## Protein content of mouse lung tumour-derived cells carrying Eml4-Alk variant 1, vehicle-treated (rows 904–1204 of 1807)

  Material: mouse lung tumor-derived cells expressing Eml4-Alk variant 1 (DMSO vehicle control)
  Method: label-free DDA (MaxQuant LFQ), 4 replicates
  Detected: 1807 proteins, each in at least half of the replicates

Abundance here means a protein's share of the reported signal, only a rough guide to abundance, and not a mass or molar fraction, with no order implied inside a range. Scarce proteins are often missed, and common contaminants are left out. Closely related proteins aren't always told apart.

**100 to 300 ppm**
gene,name
Aacs,Acetoacetyl-CoA synthetase
Gnas,Guanine nucleotide-binding protein G(s) subunit alpha isoforms short
Hells,Lymphocyte-specific helicase
Memo1,Protein MEMO1
Mtrex,Exosome RNA helicase MTR4
Naa10,N-alpha-acetyltransferase 10
Ndufv1,"NADH dehydrogenase [ubiquinone] flavoprotein 1, mitochondrial"
Nucks1,Nuclear ubiquitous casein and cyclin-dependent kinase substrate 1
Prps2,Ribose-phosphate pyrophosphokinase 2
Scamp3,Secretory carrier-associated membrane protein 3
Sh3kbp1,SH3 domain-containing kinase-binding protein 1
Snrnp40,U5 small nuclear ribonucleoprotein 40 kDa protein
Tra2a,Transformer-2 protein homolog alpha
Ubr4,E3 ubiquitin-protein ligase UBR4
Wdr43,WD repeat-containing protein 43

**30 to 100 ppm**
symbol,protein
Acad9,"Complex I assembly factor ACAD9, mitochondrial"
Acads,"Short-chain specific acyl-CoA dehydrogenase, mitochondrial"
Acbd6,Acyl-CoA-binding domain-containing protein 6
Acp1,Low molecular weight phosphotyrosine protein phosphatase
Actl6a,Actin-like protein 6A
Actr1a,Alpha-centractin
Actr1b,Beta-centractin
Adnp,Activity-dependent neuroprotector homeobox protein
Afg3l2,Mitochondrial inner membrane m-AAA protease component AFG3L2
Agps,"Alkyldihydroxyacetonephosphate synthase, peroxisomal"
Ahsa1,Activator of 90 kDa heat shock protein ATPase homolog 1
Alad,Delta-aminolevulinic acid dehydratase
Aldh16a1,Aldehyde dehydrogenase family 16 member A1
Ampd2,AMP deaminase 2
Anxa11,Annexin A11
Anxa7,Annexin A7
Ap2m1,AP-2 complex subunit mu
Apeh,Acylamino-acid-releasing enzyme
Arf5,ADP-ribosylation factor 5
Arf6,ADP-ribosylation factor 6
Atad1,Outer mitochondrial transmembrane helix translocase
Atl3,Atlastin-3
Atp2b1,Plasma membrane calcium-transporting ATPase 1
Atp6v1b2,"V-type proton ATPase subunit B, brain isoform"
Atxn2,Ataxin-2
Baiap2l1,BAR/IMD domain-containing adapter protein 2-like 1
Basp1,Brain acid soluble protein 1
Bax,Apoptosis regulator BAX
Bcap31,B-cell receptor-associated protein 31
Birc6,Dual E2 ubiquitin-conjugating enzyme/E3 ubiquitin-protein ligase BIRC6
Blmh,Bleomycin hydrolase
Blvrb,Flavin reductase (NADPH)
Bpnt1,"3'(2'),5'-bisphosphate nucleotidase 1"
Bysl,Bystin
Bzw2,eIF5-mimic protein 1
Capn1,Calpain-1 catalytic subunit
Casp8,Caspase-8
Ccar1,Cell division cycle and apoptosis regulator protein 1
Ccdc12,Coiled-coil domain-containing protein 12
Ccdc47,PAT complex subunit CCDC47
Ccdc86,Coiled-coil domain-containing protein 86
Ccn1,CCN family member 1
Cdc5l,Cell division cycle 5-like protein
Cdkn2a,Tumor suppressor ARF
Cdv3,Protein CDV3
Cers2,Ceramide synthase 2
Clic4,Chloride intracellular channel protein 4
Clip1,CAP-Gly domain-containing linker protein 1
Colgalt1,Procollagen galactosyltransferase 1
Cops3,COP9 signalosome complex subunit 3
Copz1,Coatomer subunit zeta-1
Cox5b,"Cytochrome c oxidase subunit 5B, mitochondrial"
Cpne1,Copine-1
Cstb,Cystatin-B
Ctdp1,RNA polymerase II subunit A C-terminal domain phosphatase
Ctsa,Lysosomal protective protein
Cul1,Cullin-1
Custos,Protein CUSTOS
Cyrib,CYFIP-related Rac1 interactor B
Dbnl,Drebrin-like protein
Dcakd,Dephospho-CoA kinase domain-containing protein
Dctn1,Dynactin subunit 1
Ddx39a,ATP-dependent RNA helicase DDX39A
Ddx42,ATP-dependent RNA helicase DDX42
Ddx47,Probable ATP-dependent RNA helicase DDX47
Dlat,"Dihydrolipoyllysine-residue acetyltransferase component of pyruvate dehydrogenase complex, mitochondrial"
Dnaja2,DnaJ homolog subfamily A member 2
Dnajb11,DnaJ homolog subfamily B member 11
Dnajc2,DnaJ homolog subfamily C member 2
Dnajc8,DnaJ homolog subfamily C member 8
Dnpep,Aspartyl aminopeptidase
Dpysl3,Dihydropyrimidinase-related protein 3
Dr1,Protein Dr1
Drap1,Dr1-associated corepressor
Echs1,"Enoyl-CoA hydratase, mitochondrial"
Ecpas,Proteasome adapter and scaffold protein ECM29
Edc4,Enhancer of mRNA-decapping protein 4
Ehd2,EH domain-containing protein 2
Eif3j2/Eif3j1,Eukaryotic translation initiation factor 3 subunit J-B
Eif3m,Eukaryotic translation initiation factor 3 subunit M
Elp1,Elongator complex protein 1
Emd,Emerin
Eps8,Epidermal growth factor receptor kinase substrate 8
Erlin2,Erlin-2
Erp44,Endoplasmic reticulum resident protein 44
Esf1,ESF1 homolog
Faf2,FAS-associated factor 2
Farsa,Phenylalanine--tRNA ligase alpha subunit
Fau,Ubiquitin-like FUBI-ribosomal protein eS30 fusion protein
Fen1,Flap endonuclease 1
Fip1l1,Pre-mRNA 3'-end-processing factor FIP1
Fkbp3,Peptidyl-prolyl cis-trans isomerase FKBP3
Fkbp5,Peptidyl-prolyl cis-trans isomerase FKBP5
Fmr1,Fragile X messenger ribonucleoprotein 1
Gclm,Glutamate--cysteine ligase regulatory subunit
Gda,Guanine deaminase
Get3,ATPase GET3
Gfm1,"Elongation factor G, mitochondrial"
Glod4,Glyoxalase domain-containing protein 4
Glrx3,Glutaredoxin-3
Gnl3,Guanine nucleotide-binding protein-like 3
Golim4,Golgi integral membrane protein 4
Gprc5a,Retinoic acid-induced protein 3
Gps1,COP9 signalosome complex subunit 1
Grb2,Growth factor receptor-bound protein 2
Gtf2i,General transcription factor II-I
Gtpbp1,GTP-binding protein 1
H1-2,Histone H1.2
Hdac6,Protein deacetylase HDAC6
Hdgfl2,Hepatoma-derived growth factor-related protein 2
Heatr1,HEAT repeat-containing protein 1
Hnrnpdl,Heterogeneous nuclear ribonucleoprotein D-like
Hnrnpr,Heterogeneous nuclear ribonucleoprotein Q
Hspa14,Heat shock 70 kDa protein 14
Htra1,Serine protease HTRA1
Ik,Protein Red
Ilk,Scaffold protein ILK
Ipo4,Importin-4
Itpr3,"Inositol 1,4,5-trisphosphate-gated calcium channel ITPR3"
Ivd,"Isovaleryl-CoA dehydrogenase, mitochondrial"
Kif11,Kinesin-like protein KIF11
Lamb1,Laminin subunit beta-1
Lamc1,Laminin subunit gamma-1
Larp7,La-related protein 7
Lbr,Delta(14)-sterol reductase LBR
Lpp,Lipoma-preferred partner homolog
Lta4h,Leukotriene A-4 hydrolase
Luc7l,Putative RNA-binding protein Luc7-like 1
Luc7l3,Luc7-like protein 3
Lxn,Latexin
Lyar,Cell growth-regulating nucleolar protein
Magoh,Protein mago nashi homolog
Mcu,"Calcium uniporter protein, mitochondrial"
Med4,Mediator of RNA polymerase II transcription subunit 4
Mfap1b/Mfap1a,Microfibrillar-associated protein 1B
Mfge8,Lactadherin
Mlec,Malectin
Mpp1,55 kDa erythrocyte membrane protein
Msh2,DNA mismatch repair protein Msh2
Myg1,MYG1 exonuclease
Myo1e,Unconventional myosin-Ie
Naa25,"N-alpha-acetyltransferase 25, NatB auxiliary subunit"
Nampt,Nicotinamide phosphoribosyltransferase
Nat10,RNA cytidine acetyltransferase
Ncaph,Condensin complex subunit 2
Nln,"Neurolysin, mitochondrial"
Nnt,"NAD(P) transhydrogenase, mitochondrial"
Noc2l,Nucleolar complex protein 2 homolog
Nomo1,BOS complex subunit NOMO1
Nop14,Nucleolar protein 14
Nop16,Nucleolar protein 16
Nras,GTPase NRas
Nrdc,Nardilysin
Nsf,Vesicle-fusing ATPase
Nt5c2,Cytosolic purine 5'-nucleotidase
Nup133,Nuclear pore complex protein Nup133
Nup205,Nucleoporin 205
Nup214,Nuclear pore complex protein Nup214
Ogt,UDP-N-acetylglucosamine--peptide N-acetylglucosaminyltransferase 110 kDa subunit
Opa1,"Dynamin-like GTPase OPA1, mitochondrial"
Oxr1,Oxidation resistance protein 1
P4ha1,Prolyl 4-hydroxylase subunit alpha-1
Pabpn1,Polyadenylate-binding protein 2
Pck2,"Phosphoenolpyruvate carboxykinase [GTP], mitochondrial"
Pdlim1,PDZ and LIM domain protein 1
Pdlim7,PDZ and LIM domain protein 7
Pdxdc1,Pyridoxal-dependent decarboxylase domain-containing protein 1
Plin3,Perilipin-3
Plrg1,Pleiotropic regulator 1
Pmm2,Phosphomannomutase 2
Pmpca,Mitochondrial-processing peptidase subunit alpha
Pnp,Purine nucleoside phosphorylase
Polr1c,DNA-directed RNA polymerases I and III subunit RPAC1
Polr2a,DNA-directed RNA polymerase II subunit RPB1
Polr2e,"DNA-directed RNA polymerases I, II, and III subunit RPABC1"
Ppan,Suppressor of SWI4 1 homolog
Ppat,Amidophosphoribosyltransferase
Ppp1cb,Serine/threonine-protein phosphatase PP1-beta catalytic subunit
Ppp3ca,Protein phosphatase 3 catalytic subunit alpha
Pqbp1,Polyglutamine-binding protein 1
Prcc,Papillary Renal Cell carcinoma (Translocation-associated)
Prkaa1,5'-AMP-activated protein kinase catalytic subunit alpha-1
Prpf3,U4/U6 small nuclear ribonucleoprotein Prp3
Prpf4,U4/U6 small nuclear ribonucleoprotein Prp4
Prpsap1,Phosphoribosyl pyrophosphate synthase-associated protein 1
Prpsap2,Phosphoribosyl pyrophosphate synthase-associated protein 2
Psmb2,Proteasome subunit beta type-2
Psmd9,26S proteasome non-ATPase regulatory subunit 9
Pspc1,Paraspeckle component 1
Psph,Phosphoserine phosphatase
Ptgfrn,Prostaglandin F2 receptor negative regulator
Ptgs2,Prostaglandin G/H synthase 2
Pum3,Pumilio homolog 3
Pura,Transcriptional activator protein Pur-alpha
Purb,Transcriptional regulator protein Pur-beta
Pycr2,Pyrroline-5-carboxylate reductase 2
Pycr3,Pyrroline-5-carboxylate reductase 3
Rab18,Ras-related protein Rab-18
Rad50,DNA repair protein RAD50
Rae1,mRNA export factor
Rai14,Ankycorbin
Rala,Ras-related protein Ral-A
Rbp1,Retinol-binding protein 1
Rheb,GTP-binding protein Rheb
Rock2,Rho-associated protein kinase 2
Rpa1,Replication protein A 70 kDa DNA-binding subunit
Rps27l,Small ribosomal subunit protein eS27-like
Rrp12,RRP12-like protein
Rrs1,Ribosome biogenesis regulatory protein homolog
Rsrc2,Arginine/serine-rich coiled-coil protein 2
S100a11,Protein S100-A11
Sacm1l,Phosphatidylinositol-3-phosphatase SAC1
Samhd1,Deoxynucleoside triphosphate triphosphohydrolase SAMHD1
Sar1a,Small COPII coat GTPase SAR1A
Sart1,U4/U6.U5 tri-snRNP-associated protein 1
Sbds,Ribosome maturation protein SBDS
Sec23a,Protein transport protein Sec23A
Sec23ip,SEC23-interacting protein
Sec62,Translocation protein SEC62
Sema3c,Semaphorin-3C
Sf1,Splicing factor 1
Sf3a2,Splicing factor 3A subunit 2
Sh3gl1,Endophilin-A2
Slc25a11,Mitochondrial 2-oxoglutarate/malate carrier protein
Slc25a12,"Electrogenic aspartate/glutamate antiporter SLC25A12, mitochondrial"
Slc7a6os,Probable RNA polymerase II nuclear localization protein SLC7A6OS
Sltm,SAFB-like transcription modulator
Smu1,WD40 repeat-containing protein SMU1
Snrpb/Snrpn,Small nuclear ribonucleoprotein-associated protein B
Snrpd1,Small nuclear ribonucleoprotein Sm D1
Snrpd3,Small nuclear ribonucleoprotein Sm D3
Snx1,Sorting nexin-1
Snx9,Sorting nexin-9
Son,Protein SON
Spr,Sepiapterin reductase
Sqor,"Sulfide:quinone oxidoreductase, mitochondrial"
Src,Proto-oncogene tyrosine-protein kinase Src
Srp68,Signal recognition particle subunit SRP68
Srprb,Signal recognition particle receptor subunit beta
Srsf10,Serine/arginine-rich splicing factor 10
Ssr1,Translocon-associated protein subunit alpha
Stam2,Signal transducing adapter molecule 2
Stt3a,Dolichyl-diphosphooligosaccharide--protein glycosyltransferase subunit STT3A
Sucla2,"Succinate--CoA ligase [ADP-forming] subunit beta, mitochondrial"
Suclg2,"Succinate--CoA ligase [GDP-forming] subunit beta, mitochondrial"
Suox,"Sulfite oxidase, mitochondrial"
Tbcb,Tubulin-folding cofactor B
Tcea1,Transcription elongation factor A protein 1
Tcerg1,Transcription elongation regulator 1
Tfap4,Activator protein 4
Tfg,TFG protein
Tgm2,Protein-glutamine gamma-glutamyltransferase 2
Timm44,Mitochondrial import inner membrane translocase subunit TIM44
Tomm70,Mitochondrial import receptor subunit TOM70
Tsr1,Pre-rRNA-processing protein TSR1 homolog
Tssc4,U5 small nuclear ribonucleoprotein TSSC4
Tubb2b,Tubulin beta-2B chain
Txndc17,Thioredoxin domain-containing protein 17
U2af1,Splicing factor U2AF 35 kDa subunit
U2af2,Splicing factor U2AF 65 kDa subunit
Uba2,SUMO-activating enzyme subunit 2
Uba6,Ubiquitin-like modifier-activating enzyme 6
Ubap2,Ubiquitin-associated protein 2
Ube2k,Ubiquitin-conjugating enzyme E2 K
Ubtf,Nucleolar transcription factor 1
Uchl5,Ubiquitin carboxyl-terminal hydrolase isozyme L5
Ugp2,UTP--glucose-1-phosphate uridylyltransferase
Uhrf1,E3 ubiquitin-protein ligase UHRF1
Uqcrfs1,"Cytochrome b-c1 complex subunit Rieske, mitochondrial"
Usp7,Ubiquitin carboxyl-terminal hydrolase 7
Usp9x,Ubiquitin carboxyl-terminal hydrolase 9X
Utp18,U3 small nucleolar RNA-associated protein 18 homolog
Vps26a,Vacuolar protein sorting-associated protein 26A
Vps29,Vacuolar protein sorting-associated protein 29
Wasl,Actin nucleation-promoting factor WASL
Wdr12,Ribosome biogenesis protein WDR12
Wdr46,WD repeat-containing protein 46
Wdr5,WD repeat-containing protein 5
Wnk1,Serine/threonine-protein kinase WNK1
Xpo5,Exportin-5
Ykt6,Synaptobrevin homolog YKT6
Zc3h18,Zinc finger CCCH domain-containing protein 18
Zc3hav1,Zinc finger CCCH-type antiviral protein 1
Zfp36l2,mRNA decay activator protein ZFP36L2
Zfr,Zinc finger RNA-binding protein
Zmpste24,CAAX prenyl protease 1 homolog